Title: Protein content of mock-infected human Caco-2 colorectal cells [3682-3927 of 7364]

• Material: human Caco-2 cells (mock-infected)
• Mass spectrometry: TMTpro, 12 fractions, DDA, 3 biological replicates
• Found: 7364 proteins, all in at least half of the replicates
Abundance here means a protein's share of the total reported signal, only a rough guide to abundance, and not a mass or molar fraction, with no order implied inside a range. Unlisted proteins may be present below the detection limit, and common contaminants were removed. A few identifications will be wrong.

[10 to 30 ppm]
• BRISC complex subunit Abraxas 2 (ABRAXAS2)
• Acyl-CoA-binding domain-containing protein 6 (ACBD6)
• Adenosine deaminase (ADA)
• Disintegrin and metalloproteinase domain-containing protein 17 (ADAM17)
• Allograft inflammatory factor 1-like (AIF1L)
• Delta-aminolevulinic acid dehydratase (ALAD)
• Dolichyl pyrophosphate Glc1Man9GlcNAc2 alpha-1,3-glucosyltransferase (ALG8)
• Anaphase-promoting complex subunit 2 (ANAPC2)
• Anaphase-promoting complex subunit 5 (ANAPC5)
• Ankyrin repeat domain-containing protein 17 (ANKRD17)
• Ankyrin repeat domain-containing protein 40 (ANKRD40)
• AP-1 complex subunit gamma-like 2 (AP1G2)
• Rho GTPase-activating protein 8 (ARHGAP8)
• Phospholipid-transporting ATPase IH (ATP11A)
• Beta-1,4-galactosyltransferase 1 (B4GALT1)
• BRISC and BRCA1-A complex member 1 (BABAM1)
• B-cell receptor-associated protein 29 (BCAP29)
• Protein bicaudal C homolog 1 (BICC1)
• BUD13 homolog (BUD13)
• C2 domain-containing protein 5 (C2CD5)
• Soluble calcium-activated nucleotidase 1 (CANT1)
• Caspase-8 (CASP8)
• Coiled-coil domain-containing protein 134 (CCDC134)
• Coiled-coil domain-containing protein 97 (CCDC97)
• Cyclin-A2 (CCNA2)
• Ubiquitin-conjugating enzyme E2 R1 (CDC34)
• Cyclin-dependent kinase 4 (CDK4)
• Threonylcarbamoyladenosine tRNA methylthiotransferase (CDKAL1)
• Inhibitor of nuclear factor kappa-B kinase subunit alpha (CHUK)
• Protein Churchill (CHURC1)
• CAP-Gly domain-containing linker protein 2 (CLIP2)
• CCR4-NOT transcription complex subunit 10 (CNOT10)
• CCR4-NOT transcription complex subunit 11 (CNOT11)
• CCR4-NOT transcription complex subunit 2 (CNOT2)
• Cytochrome c oxidase assembly factor 6 homolog (COA6)
• Protein cordon-bleu (COBL)
• Conserved oligomeric Golgi complex subunit 6 (COG6)
• Collagen alpha-2(V) chain (COL5A2)
• COP9 signalosome complex subunit 7a (COPS7A)
• COP9 signalosome complex subunit 7b (COPS7B)
• Cytochrome c oxidase subunit 7B, mitochondrial (COX7B)
• Alpha-catulin (CTNNAL1)
• Pre-mRNA-splicing factor CWC25 homolog (CWC25)
• 1,25-dihydroxyvitamin D(3) 24-hydroxylase, mitochondrial (CYP24A1)
• Cytochrome P450 2S1 (CYP2S1)
• Death-associated protein kinase 1 (DAPK1)
• DCN1-like protein 5 (DCUN1D5)
• DENN domain-containing protein 10 (DENND10)
• D-glutamate cyclase, mitochondrial (DGLUCY)
• Probable ATP-dependent RNA helicase DHX34 (DHX34)
• DNA methyltransferase 1-associated protein 1 (DMAP1)
• DNA replication ATP-dependent helicase/nuclease DNA2 (DNA2)
• DnaJ homolog subfamily C member 21 (DNAJC21)
• Deoxynucleotidyltransferase terminal-interacting protein 1 (DNTTIP1)
• Dipeptidyl peptidase 2 (DPP7)
• Dynein light chain Tctex-type 1 (DYNLT1)
• Protein ECT2 (ECT2)
• Mammalian ependymin-related protein 1 (EPDR1)
• Epidermal growth factor receptor kinase substrate 8 (EPS8)
• Electron transfer flavoprotein-ubiquinone oxidoreductase, mitochondrial (ETFDH)
• Exosome complex component RRP41 (EXOSC4)
• Acyl-CoA 6-desaturase (FADS2)
• Protein FAM177A1 (FAM177A1)
• Protein FAM210A (FAM210A)
• Protein FAM32A (FAM32A)
• Phenylalanine--tRNA ligase, mitochondrial (FARS2)
• Tyrosine-protein kinase Fer (FER)
• Peptidyl-prolyl cis-trans isomerase FKBP1A (FKBP1A)
• Formin-binding protein 4 (FNBP4)
• FYVE and coiled-coil domain-containing protein 1 (FYCO1)
• GRB2-associated-binding protein 1 (GAB1)
• 1,4-alpha-glucan-branching enzyme (GBE1)
• FAD-linked sulfhydryl oxidase ALR (GFER)
• Golgin subfamily A member 7 (GOLGA7)
• Glypican-1 (GPC1)
• Glycerol-3-phosphate dehydrogenase 1-like protein (GPD1L)
• G-protein coupled receptor family C group 5 member C (GPRC5C)
• Histone H1.1 (H1-1)
• GDH/6PGL endoplasmic bifunctional protein (H6PD)
• Hepatoma-derived growth factor-related protein 3 (HDGFL3)
• Protein HID1 (HID1)
• 3-hydroxy-3-methylglutaryl-coenzyme A reductase (HMGCR)
• Hippocalcin-like protein 1 (HPCAL1)
• Histone PARylation factor 1 (HPF1)
• Heat shock-related 70 kDa protein 2 (HSPA2)
• Serine protease HTRA2, mitochondrial (HTRA2)
• Isoamyl acetate-hydrolyzing esterase 1 homolog (IAH1)
• Insulin-like growth factor 2 (IGF2)
• Zinc finger protein Aiolos (IKZF3)
• Inner centromere protein (INCENP)
• Integrator complex subunit 14 (INTS14)
• Integrator complex subunit 5 (INTS5)
• Ras GTPase-activating-like protein IQGAP3 (IQGAP3)
• Interferon regulatory factor 2-binding protein 1 (IRF2BP1)
• Iron-sulfur cluster assembly 2 homolog, mitochondrial (ISCA2)
• Isochorismatase domain-containing protein 2 (ISOC2)
• Tyrosine-protein kinase JAK1 (JAK1)
• Kinesin-like protein KIF1A (KIF1A)
• KRR1 small subunit processome component homolog (KRR1)
• Ragulator complex protein LAMTOR3 (LAMTOR3)
• LanC-like protein 2 (LANCL2)
• La-related protein 7 (LARP7)
• Lipid droplet-associated hydrolase (LDAH)
• LIM and cysteine-rich domains protein 1 (LMCD1)
• Protein LRATD2 (LRATD2)
• Leucine-rich repeat-containing protein 57 (LRRC57)
• Volume-regulated anion channel subunit LRRC8A (LRRC8A)
• Protein LTV1 homolog (LTV1)
• Mitogen-activated protein kinase kinase kinase kinase 5 (MAP4K5)
• Myc-associated zinc finger protein (MAZ)
• Midkine (MDK)
• Methyl-CpG-binding protein 2 (MECP2)
• Alpha-1,3-mannosyl-glycoprotein 4-beta-N-acetylglucosaminyltransferase B (MGAT4B)
• Mitochondrial genome maintenance exonuclease 1 (MGME1)
• MICAL-like protein 1 (MICALL1)
• Matrix metalloproteinase-14 (MMP14)
• CDK-activating kinase assembly factor MAT1 (MNAT1)
• rRNA methyltransferase 3, mitochondrial (MRM3)
• Large ribosomal subunit protein bL34m (MRPL34)
• Small ribosomal subunit protein mS25 (MRPS25)
• DNA mismatch repair protein Msh3 (MSH3)
• Microtubule cross-linking factor 2 (MTCL2)
• Microsomal triglyceride transfer protein large subunit (MTTP)
• Metaxin-3 (MTX3)
• Myogenesis-regulating glycosidase (MYORG)
• Alpha-N-acetylgalactosaminidase (NAGA)
• Alpha-N-acetylglucosaminidase (NAGLU)
• SH2/SH3 adapter protein NCK1 (NCK1)
• NADH dehydrogenase [ubiquinone] 1 alpha subcomplex assembly factor 3 (NDUFAF3)
• NADH dehydrogenase [ubiquinone] 1 beta subcomplex subunit 5, mitochondrial (NDUFB5)
• Adaptin ear-binding coat-associated protein 1 (NECAP1)
• Serine/threonine-protein kinase Nek9 (NEK9)
• Nuclear envelope integral membrane protein 1 (NEMP1)
• NFATC2-interacting protein (NFATC2IP)
• Nuclear factor NF-kappa-B p105 subunit (NFKB1)
• Nuclear factor related to kappa-B-binding protein (NFRKB)
• Na(+)/H(+) exchange regulatory cofactor NHE-RF2 (NHERF2)
• NHS-like protein 3 (NHSL3)
• Probable aminopeptidase NPEPL1 (NPEPL1)
• Nuclear receptor-binding factor 2 (NRBF2)
• Nuclear speckle splicing regulatory protein 1 (NSRP1)
• N-terminal Xaa-Pro-Lys N-methyltransferase 1 (NTMT1)
• NEDD8 ultimate buster 1 (NUB1)
• Iron-sulfur cluster transfer protein NUBPL (NUBPL)
• NudC domain-containing protein 3 (NUDCD3)
• Diphosphoinositol polyphosphate phosphohydrolase 1 (NUDT3)
• Diphosphoinositol polyphosphate phosphohydrolase NUDT4B (NUDT4B)
• Overexpressed in colon carcinoma 1 protein (OCC1)
• Inositol polyphosphate 5-phosphatase OCRL (OCRL)
• 5-oxoprolinase (OPLAH)
• Origin recognition complex subunit 5 (ORC5)
• Osteoclast-stimulating factor 1 (OSTF1)
• Protein mono-ADP-ribosyltransferase PARP12 (PARP12)
• PCNA-associated factor (PCLAF)
• Pericentriolar material 1 protein (PCM1)
• PITH domain-containing protein 1 (PITHD1)
• Serine/threonine-protein kinase N2 (PKN2)
• Pleckstrin homology domain-containing family G member 3 (PLEKHG3)
• GDP-fucose protein O-fucosyltransferase 2 (POFUT2)
• DNA polymerase alpha subunit B (POLA2)
• DNA-directed RNA polymerase I subunit RPA43 (POLR1F)
• DNA-directed RNA polymerase III subunit RPC2 (POLR3B)
• Liprin-beta-2 (PPFIBP2)
• Protein phosphatase 1 regulatory subunit 21 (PPP1R21)
• Proline-rich protein PRCC (PRCC)
• Protein arginine N-methyltransferase 3 (PRMT3)
• N-acetyltaurine hydrolase (PTER)
• Tyrosine-protein phosphatase non-receptor type 12 (PTPN12)
• Putative peptidyl-tRNA hydrolase PTRHD1 (PTRHD1)
• Pituitary tumor-transforming gene 1 protein-interacting protein (PTTG1IP)
• Pumilio homolog 1 (PUM1)
• Ras-related protein Rab-11A (RAB11A)
• Ras-related protein Rab-11B (RAB11B)
• Ras-related protein Rab-23 (RAB23)
• Ras-related protein Rab-7L1 (RAB29)
• Ras-related protein Rab-32 (RAB32)
• Ras-related protein Rab-39A (RAB39A)
• Ras-related protein Rab-43 (RAB43)
• Rab-like protein 6 (RABL6)
• Ran-binding protein 6 (RANBP6)
• Probable arginine--tRNA ligase, mitochondrial (RARS2)
• Ribosomal biogenesis factor (RBIS)
• Retinol dehydrogenase 13 (RDH13)
• Ribulose-phosphate 3-epimerase (RPE)
• Ribonuclease P protein subunit p38 (RPP38)
• Active regulator of SIRT1 (RPS19BP1)
• Splicing factor, arginine/serine-rich 19 (SCAF1)
• SR-related and CTD-associated factor 4 (SCAF4)
• Secernin-2 (SCRN2)
• Succinate dehydrogenase [ubiquinone] cytochrome b small subunit, mitochondrial (SDHD)
• Histone-lysine N-methyltransferase SETD2 (SETD2)
• SH3 domain-binding protein 1 (SH3BP1)
• Endophilin-B1 (SH3GLB1)
• Protein Shroom2 (SHROOM2)
• Nucleotide exchange factor SIL1 (SIL1)
• Solute carrier family 12 member 4 (SLC12A4)
• Excitatory amino acid transporter 1 (SLC1A3)
• Peroxisomal membrane protein PMP34 (SLC25A17)
• Neutral amino acid transporter 9 (SLC38A9)
• Pre-mRNA-splicing factor SLU7 (SLU7)
• Sorting nexin-17 (SNX17)
• Sorting nexin-18 (SNX18)
• Sorbin and SH3 domain-containing protein 1 (SORBS1)
• Calcium-responsive transactivator (SS18L1)
• Translocon-associated protein subunit gamma (SSR3)
• E3 ubiquitin-protein ligase synoviolin (SYVN1)
• TBC1 domain family member 23 (TBC1D23)
• TBC1 domain family member 5 (TBC1D5)
• Tyrosyl-DNA phosphodiesterase 2 (TDP2)
• Threonine synthase-like 1 (THNSL1)
• tRNA (guanine(6)-N(2))-methyltransferase THUMP3 (THUMPD3)
• Mitochondrial import inner membrane translocase subunit Tim21 (TIMM21)
• Tight junction protein ZO-3 (TJP3)
• Transducin-like enhancer protein 3 (TLE3)
• Transmembrane emp24 domain-containing protein 1 (TMED1)
• Transmembrane protein 205 (TMEM205)
• Thymosin beta-4 (TMSB4X)
• Transmembrane and ubiquitin-like domain-containing protein 1 (TMUB1)
• Target of Myb1 membrane trafficking protein (TOM1)
• Torsin-4A (TOR4A)
• Thiamine pyrophosphokinase 1 (TPK1)
• Trafficking protein particle complex subunit 1 (TRAPPC1)
• Tripartite motif-containing protein 29 (TRIM29)
• Pseudouridylate synthase TRUB1 (TRUB1)
• U5 small nuclear ribonucleoprotein TSSC4 (TSSC4)
• TELO2-interacting protein 2 (TTI2)
• Ubiquitin-associated domain-containing protein 2 (UBAC2)
• Ubiquitin-conjugating enzyme E2 E1 (UBE2E1)
• Ubiquitin-conjugating enzyme E2 S (UBE2S)
• Ubiquitin conjugation factor E4 B (UBE4B)
• Ubiquilin-4 (UBQLN4)
• E3 ubiquitin-protein ligase UHRF2 (UHRF2)
• Protein unc-119 homolog B (UNC119B)
• Ubiquinol-cytochrome c reductase complex assembly factor 1 (UQCC1)
• Ubiquinol-cytochrome c reductase complex assembly factor 2 (UQCC2)
• Unhealthy ribosome biogenesis protein 2 homolog (URB2)
• Spermatogenesis-defective protein 39 homolog (VIPAS39)
• Vacuolar protein sorting-associated protein 11 homolog (VPS11)
• Vesicle transport through interaction with t-SNAREs homolog 1B (VTI1B)
• Tryptophan--tRNA ligase, mitochondrial (WARS2)
• tRNA (34-2'-O)-methyltransferase regulator WDR6 (WDR6)
• Protein YIPF3 (YIPF3)
• Protein YIPF5 (YIPF5)
• Zinc finger C3HC-type protein 1 (ZC3HC1)
• Zinc finger protein 787 (ZNF787)
• NFX1-type zinc finger-containing protein 1 (ZNFX1)